== EZH2 Enhancer of zeste 2 polycomb repressive complex 2 subunit, Chlorocebus sabaeus ==

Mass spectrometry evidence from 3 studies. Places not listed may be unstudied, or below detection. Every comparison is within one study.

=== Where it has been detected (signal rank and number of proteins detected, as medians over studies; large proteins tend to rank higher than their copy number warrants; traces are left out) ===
COS-7 cells  #3700 of 7900 (1 study)
Vero E6 cells (Chlorocebus sabaeus with Severe acute respiratory syndrome coronavirus 2)  #3100 of 5200 (2 studies, 2600 to 3500)
Vero E6 cells  #3500 of 6100 (1 study)